# RNA polymerase II co-immunoprecipitation versus IgG from mouse embryonic stem cells after DPY30 degradation

Mouse E14 embryonic stem cells carrying an auxin-inducible degron (mAID) on DPY30 were treated with auxin for 8 hours, which rapidly degrades DPY30. DPY30 is a shared subunit of the SET1/COMPASS complexes, and its loss removes H3K4 methylation, including the H3K4me3 mark at active promoters. RNA polymerase II was then immunoprecipitated with the 8WG16 antibody against the unphosphorylated RPB1 C-terminal domain and compared with a matched non-specific IgG pull-down.

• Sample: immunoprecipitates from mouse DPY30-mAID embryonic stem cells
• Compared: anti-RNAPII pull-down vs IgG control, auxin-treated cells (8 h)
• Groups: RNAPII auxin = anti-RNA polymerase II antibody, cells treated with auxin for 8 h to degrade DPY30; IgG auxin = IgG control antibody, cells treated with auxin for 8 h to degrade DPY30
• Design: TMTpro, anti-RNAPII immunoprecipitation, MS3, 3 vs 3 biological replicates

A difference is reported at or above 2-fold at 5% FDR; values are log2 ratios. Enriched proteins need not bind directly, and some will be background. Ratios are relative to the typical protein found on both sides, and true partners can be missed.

Of 388 proteins compared, 54 were enriched.

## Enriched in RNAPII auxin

| gene name | log2 ratio | replicates agreeing |
| --- | --- | --- |
| Polr2g | +20.5 | 3/3 |
| Ssbp3 | +12.4 | 3/3 |
| Polr2m | +6.1 | 3/3 |
| Polr2j | +6.0 | 3/3 |
| Polr2a | +5.5 | 3/3 |
| Gtf2f2 | +5.3 | 3/3 |
| Polr2e | +5.0 | 3/3 |
| Pdrg1 | +4.9 | 3/3 |
| Uri1 | +4.9 | 3/3 |
| Rpap2 | +4.8 | 3/3 |
| Gtf2b | +4.8 | 3/3 |
| Uxt | +4.7 | 3/3 |
| Gpn1 | +4.7 | 3/3 |
| Ctdp1 | +4.6 | 3/3 |
| Polr2h | +4.6 | 3/3 |
| Polr2b | +4.5 | 3/3 |
| Tcea3 | +4.4 | 3/3 |
| Tcea1 | +4.3 | 3/3 |
| Polr2d | +4.3 | 3/3 |
| Gtf2f1 | +4.2 | 3/3 |
| Rpap3 | +3.8 | 3/3 |
| Pfdn6 | +3.6 | 3/3 |
| Polr2c | +3.4 | 3/3 |
| Recql5 | +3.3 | 3/3 |
| Polr2l | +3.1 | 3/3 |
| Gpn3 | +2.9 | 3/3 |
| Ewsr1 | +2.9 | 3/3 |
| Ruvbl2 | +2.9 | 3/3 |
| Ruvbl1 | +2.8 | 3/3 |
| Supt6h | +2.8 | 3/3 |
| Pfdn2 | +2.7 | 3/3 |
| Supt5h | +2.4 | 3/3 |
| Dnaaf10 | +2.3 | 3/3 |
| Paf1 | +1.9 | 3/3 |
| Rps16 | +1.7 | 3/3 |
| Prmt1 | +1.6 | 3/3 |
| Rps19 | +1.5 | 3/3 |
| Rps25 | +1.5 | 3/3 |
| Rps5 | +1.4 | 3/3 |
| Rps3 | +1.4 | 3/3 |
| Bag4 | +1.3 | 3/3 |
| Rps3a | +1.3 | 3/3 |
| Hnrnpul1 | +1.3 | 3/3 |
| Caprin1 | +1.2 | 3/3 |
| Rps9 | +1.2 | 3/3 |
| Rpl31 | +1.1 | 3/3 |
| Snrpa | +1.1 | 3/3 |
| Rps15 | +1.1 | 3/3 |
| Rpl29 | +1.1 | 3/3 |
| Fus | +1.1 | 3/3 |
| G3bp1 | +1.1 | 3/3 |
| Rps10 | +1.0 | 3/3 |
| Rps15a | +1.0 | 3/3 |
| Pym1 | +1.0 | 3/3 |

The enriched proteins are dominated by RNA polymerase II subunits, TFIIF, TFIIB, TFIIS and the CTD phosphatases Ctdp1 and Rpap2, together with the URI/prefoldin-like and R2TP assembly chaperones and GPN-loop GTPases. The composition closely resembles the polymerase interactome of untreated cells, consistent with H3K4me3 loss not dismantling the polymerase or its initiation partners. For the top binders the IgG background is near zero, so the largest enrichment values are inflated. The three replicates per group are separate immunoprecipitations from a single lysate of one cell batch, so they show technical rather than biological variation.